LOC101248497 – phosphoglycerate mutase (2,3-diphosphoglycerate-independent) in Solanum lycopersicum

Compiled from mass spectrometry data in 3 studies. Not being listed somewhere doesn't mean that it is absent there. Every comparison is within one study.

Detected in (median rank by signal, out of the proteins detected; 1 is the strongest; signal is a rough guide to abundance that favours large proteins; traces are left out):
stamen	#36 of 2100 (1 study)
leaf	#130 of 2100 (1 study)

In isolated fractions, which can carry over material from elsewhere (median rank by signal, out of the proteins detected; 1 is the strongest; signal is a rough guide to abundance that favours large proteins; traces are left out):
phloem exudate	#140 of 1900 (1 study)